# purT (Formate-dependent phosphoribosylglycinamide formyltransferase), Pseudomonas aeruginosa

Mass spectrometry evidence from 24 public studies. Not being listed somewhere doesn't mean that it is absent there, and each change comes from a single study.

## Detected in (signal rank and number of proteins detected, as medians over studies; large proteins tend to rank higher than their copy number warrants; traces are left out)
- cultured cells (Pseudomonas aeruginosa with Pseudomonas phage WCHPA-P1); #350 of 3400 (1 study)
- cultured cells (Pseudomonas aeruginosa with Pseudomonas phage phiKZ); #580 of 3000 (2 studies, 480 to 690)
- cultured cells; #570 of 2600 (20 studies, middle half 500 to 700)
- pellicle biofilm; #880 of 1800 (1 study)
- intracellular in epithelial cells (Pseudomonas aeruginosa with Homo sapiens); #1600 of 4200 (1 study)

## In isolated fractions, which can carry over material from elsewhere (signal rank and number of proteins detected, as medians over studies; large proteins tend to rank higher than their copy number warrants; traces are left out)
- cultured cells, cell surface; #140 of 930 (1 study)
- cultured cells, membranes; #1100 of 3600 (1 study)

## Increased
- Pseudomonas aeruginosa UCBPP-PA14 cells in MOPS minimal medium; nutrient-replete growth vs 48 h nitrogen starvation: 1.9-fold (n=4)

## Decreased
- Pseudomonas aeruginosa clinical isolate LESB58 grown in cation-adjusted Mueller-Hinton broth; carbenicillin (4 h) vs untreated 4 h control: 1.8-fold (n=4)